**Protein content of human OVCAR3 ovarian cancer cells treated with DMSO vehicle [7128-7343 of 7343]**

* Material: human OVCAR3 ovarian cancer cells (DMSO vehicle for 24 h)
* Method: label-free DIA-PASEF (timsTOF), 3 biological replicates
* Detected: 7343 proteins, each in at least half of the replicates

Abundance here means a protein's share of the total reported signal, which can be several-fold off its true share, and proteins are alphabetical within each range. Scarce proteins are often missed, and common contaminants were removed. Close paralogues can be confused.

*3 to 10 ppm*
* ACD
* AFF1
* AGFG2
* ANKRD16
* ARHGAP10
* ATF3
* BCL10
* BTD
* C1GALT1
* CAMK1
* CDCA3
* CENPQ
* CEP295
* CPEB4
* CYBRD1
* DPYD
* DSE
* ERAP2
* GGA3
* GLT8D2
* GTF3A
* KCTD15
* KCTD20
* LAGE3
* LARP6
* LDLRAP1
* LIN37
* MAD2L1BP
* MKRN1
* MPZL2
* MRFAP1
* MTMR3
* MUTYH
* N4BP1
* NAT14
* NFATC2IP
* NRBP2
* PFKFB3
* PIP4K2B
* PIP5K1C
* PITPNC1
* PNMA1
* PXK
* RAD51C
* RAPH1
* RBKS
* RPS10P5
* RTN1
* SEC61A2
* SECISBP2L
* SLC35D1
* SLC4A11
* SLC7A6
* SMAP
* SPRYD3
* SSNA1
* STK33
* STX2
* SUFU
* TGFB1I1
* TMCO6
* TMEM106C
* TNFAIP1
* TNIP1
* TRIML2
* TSC22D2
* UBASH3B
* USP40
* WWC1
* ZBTB8OS
* ZNF117
* ZNF646

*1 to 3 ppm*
* ADGRA3
* ADGRG6
* AGA
* AKT3
* AMMECR1L
* ANKRD39
* AP4S1
* APPBP2
* ARHGEF39
* ARMC7
* ASRGL1
* ATP7B
* BIRC2
* BMAL1
* BMP1
* BRAF
* BRF1
* CA13
* CAMKK1
* CCDC18
* CDKN1B
* CEP128
* CHCHD5
* CPEB3
* CREM
* CYB5R4
* CYP4F11
* DCTN5
* DDX19B
* DIP2A
* DNA2
* DNPH1
* DOP1B
* DTX2
* DVL3
* DYNC2I1
* EIF2AK1
* EPG5
* ERN1
* ETV3
* FBH1
* FBXO44
* FBXO45
* FBXO6
* FGFR1
* FGGY
* FST
* FZD8
* GDPGP1
* GMIP
* HDAC8
* HEATR6
* IFIT3
* ING2
* IPPK
* JMJD8
* KIAA1191
* LRRC14
* LYSMD2
* MAFF
* MARF1
* MCM10
* MOB3A
* MSRB3
* MT2A/MT1G/MT1X
* MTNAP1
* MYD88
* MZT2A
* NACA2
* NAV1
* NEU3
* NFKBIA
* NFKBIB
* NPDC1
* NRG1
* PAQR4
* PCGF2
* PDCL
* PDE3A
* PDGFRB
* PHKA1
* PIBF1
* PRKAG2
* PRKAR1B
* PSEN2
* PTAR1
* PTOV1
* RABIF
* RAPGEF2
* RBCK1
* REEP2
* RNF115
* RTTN
* SACS
* SAMD4A
* SAMD9L
* SEC14L2
* SENP6
* SEPTIN5
* SFR1
* SHB
* SIK3
* SIKE1
* SLC23A2
* SLC8A1
* SMG7
* SMYD4
* SNAP91
* SNUPN
* SOX2
* SRF
* SYDE1
* SYNPO2
* TBC1D10A
* TEDC1
* TERF1
* TESC
* TFPI2
* TGFBR2
* TMEM183BP
* TPST1
* UQCC4
* USP18
* USP53
* VHL
* VPS37B
* WDR45
* XPA
* YAF2
* ZBED5
* ZDHHC7
* ZER1
* ZNF286A
* ZNF319
* ZNHIT3
* ZZZ3

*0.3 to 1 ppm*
* CLDN11
* CXCR4
* GPRC5C
* MLX
* MTSS2
* OSMR
* PAX9
* SYNJ1